Kinesin-like protein (Kif14), Rattus norvegicus

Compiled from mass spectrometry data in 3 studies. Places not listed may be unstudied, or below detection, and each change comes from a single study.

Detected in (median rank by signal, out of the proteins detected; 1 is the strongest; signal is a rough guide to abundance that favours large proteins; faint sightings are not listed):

- INS-1 cells [no. 1500 of 5000 (1 study)]

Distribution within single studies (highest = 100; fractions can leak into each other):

- fractions of INS-1E cells: nucleus 100, cytoplasm 14, membranes 11, whole 10

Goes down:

- 3 days of differentiation vs undifferentiated myoblasts — membrane-enriched fraction of rat L6 myoblast cell line differentiated into myotubes — 1.8x (n=3)
- 7-day myotubes vs undifferentiated myoblasts — membrane-enriched fraction of rat L6 myoblast cell line differentiated into myotubes — 2.1x (n=3)

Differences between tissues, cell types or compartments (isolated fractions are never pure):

- nucleus vs total lysate — Rattus norvegicus INS-1E cells — 9.3x higher (n=3)